MEC18.18 (Aha1 domain-containing protein) in Arabidopsis thaliana

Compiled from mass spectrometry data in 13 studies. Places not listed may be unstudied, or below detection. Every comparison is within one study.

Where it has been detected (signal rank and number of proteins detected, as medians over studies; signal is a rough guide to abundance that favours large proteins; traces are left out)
mature pollen: rank 600 of 3700 (1 study)
seed: rank 1200 of 7800 (1 study)
leaf: rank 1200 of 1800 (4 studies, 710 to 1400)
whole plant: rank 3400 of 10000 (1 study)

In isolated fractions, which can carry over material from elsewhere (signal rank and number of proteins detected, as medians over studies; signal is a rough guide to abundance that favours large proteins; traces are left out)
cell suspension culture, soluble fraction: rank 600 of 6000 (1 study)
seed, monosomes: rank 1800 of 6300 (1 study)

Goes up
heat stress (42 °C, 2 h) vs untreated [leaves of 4-week-old Arabidopsis thaliana Col-0 plants]: 3.5× (n=3)
48 h vs 26 h after imbibition [seeds of Arabidopsis thaliana Col-0]: 2.3× (n=3)
heat acclimation (37 °C, 4.5 h) vs control 22 °C, rof1 rof2 double mutant [rof1 rof2 double mutant Arabidopsis thaliana seedlings]: 2.4× (n=3)

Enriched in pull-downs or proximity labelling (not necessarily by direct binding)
AtMC3-GFP pull-down vs wild-type (no GFP) pull-down, both after water withdrawal for 5 days [anti-GFP pull-downs from 3-week-old Arabidopsis thaliana plants]: 21× (n=4)